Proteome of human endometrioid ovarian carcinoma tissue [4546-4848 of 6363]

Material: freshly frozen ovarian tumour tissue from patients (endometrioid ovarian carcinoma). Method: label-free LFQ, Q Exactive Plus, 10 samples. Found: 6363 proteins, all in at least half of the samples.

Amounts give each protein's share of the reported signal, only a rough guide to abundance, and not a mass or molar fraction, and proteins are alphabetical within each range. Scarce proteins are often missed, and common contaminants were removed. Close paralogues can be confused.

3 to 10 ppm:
* A2ML1
* AAGAB
* ABCB7
* ACP3
* ADAM28
* ADAM9
* ADH1C
* AHCYL2
* AIG1
* AKR1C1
* AKTIP
* ALDH1L2
* ALKBH5
* ANAPC1
* ANAPC5
* ANAPC7
* ANKEF1
* ANKRD13A
* ANKRD22
* ANTXR1
* APCDD1
* ARHGAP45
* ARHGAP5
* ARIH2
* ARL2BP
* ARMH3
* ASAP1
* ASNS
* ATF7IP
* ATG16L1
* ATG4B
* ATP2A3
* BCL10
* BCR
* BIN3
* BLOC1S2
* BLOC1S4
* BLOC1S5
* BRD3
* C17orf75
* C1QTNF5
* C6orf120
* C8orf33
* CALB2
* CARD16
* CASP4
* CCNK
* CD109
* CDC16
* CDK17
* CDK2AP1/CDK2AP2
* CDKN2A/CDKN2B
* CDS1
* CGNL1
* CHEK2
* CHKB
* CHMP2B
* CLGN
* CLNS1A
* CNTN1
* COMMD10
* COQ6
* CRACD
* CTNNAL1
* CWC27
* CXorf38
* DACH1
* DAGLB
* DCP1A
* DCTN5
* DDR1
* DDX20
* DECR2
* DENND10/DENND10P1
* DHRS3
* DHX37
* DHX57
* DNAH3
* DNAJC19
* EDC3
* EGFR
* EHD3
* ELMO3
* ELOVL5
* EMC4
* EMILIN2
* EOGT
* EPHA2
* ETV6
* EVL
* EXD2
* EXOC6B
* EXOSC3
* FADS2
* FAF1
* FAM177A1
* FAM20B
* FAM210B
* FANCI
* FAP
* FASTKD5
* FBXL8
* FBXO6
* FBXW9
* FCF1
* FRAS1
* FSIP2
* GATAD2A
* GFM2
* GIMAP2
* GK/GK3
* GNPAT
* GORAB
* GPATCH4
* GRAMD2B
* GREB1
* GTPBP10
* GUCY1B1
* GUF1
* H1-1
* HACD2
* HAPLN3
* HARS2
* HDAC4
* HECTD1
* HELLS
* HELZ2
* HIGD1A
* HMG20A
* HPF1
* HSD17B7
* HSPA14
* HSPA4L
* IFT74
* IGKV2-30/IGKV2D-30
* IGLV3-16
* IKBKB
* IMPDH1
* INTS5
* IQGAP3
* IQSEC2
* IRF2BPL
* IRF9
* ISG20
* ITSN2
* KCMF1
* KIDINS220
* KYAT1
* LARP4B
* LSG1
* MAN1C1
* MAP1A
* MAP2
* MDN1
* ME3
* MED8
* MEPCE
* METTL1
* MISP
* MLF2
* MMGT1
* MMP10
* MORF4L1
* MPZL1
* MRPL21
* MRPL32
* MRPL42
* MRPS15
* MRPS18A
* MRPS28
* MSLN
* MSTO1
* MT-ATP8
* MTARC1
* MTHFD2
* MTIF2
* MYL6B
* NCBP3
* NCDN
* NCF4
* NELFE
* NF1
* NLE1
* NR2C2AP
* NT5DC2
* NUDT14
* ORMDL3
* OSBPL11
* OTUD4
* P3H4
* PADI2
* PAK4
* PARP12
* PARVB
* PAXBP1
* PIGU
* PIH1D1
* PIP4K2B
* PLCG1
* PLCXD3
* PLEKHF1
* PLEKHF2
* POLB
* POLR2I
* PPBP
* PPFIBP2
* PREPL
* PRKCB
* PRKD1
* PRKD2
* PRODH
* PRORP
* PTDSS2
* QSOX2
* RAB43
* RABGGTB
* RABL2A/RABL2B
* RABL3
* RBM42
* RCC1L
* RECK
* REPIN1
* REPS2
* RICTOR
* RIMOC1
* RINT1
* RIOX1
* RIPK2
* RNF170
* RPTOR
* RRP8
* RSRC2
* RTN4IP1
* RWDD1
* RWDD4
* SAMD9
* SCD
* SCEL
* SDAD1
* SEMA4B
* SEMA4C
* SENP3
* SFT2D3
* SGCB
* SHOC2
* SLC1A4
* SLC25A15
* SLC30A6
* SLC35A2
* SLC39A10
* SLC47A1
* SLC4A1AP
* SLC67A1
* SLC9A1
* SLMAP
* SMARCA1
* SMN1
* SMYD5
* SNRNP27
* SPAG7
* SPG11
* SPIN1
* SRGAP2
* SSU72
* ST6GALNAC1
* STC1
* STC2
* STRN4
* SUMF1
* SURF6
* SYTL1
* TANC1
* TBC1D13
* TBCC
* TIMP2
* TLE5
* TMEM177
* TMEM65
* TMUB1
* TOM1L2
* TOP3B
* TRAPPC5
* TRAPPC8
* TRPM4
* TSC22D4
* TSPAN14
* UBL7
* UBR7
* UCK2
* UEVLD
* UNC119B
* UNC80
* USP19
* UTP18
* UTP3
* VANGL1
* WAPL
* WAS
* WBP2
* WIPI1
* WNT5A
* YIPF6
* ZC3H7A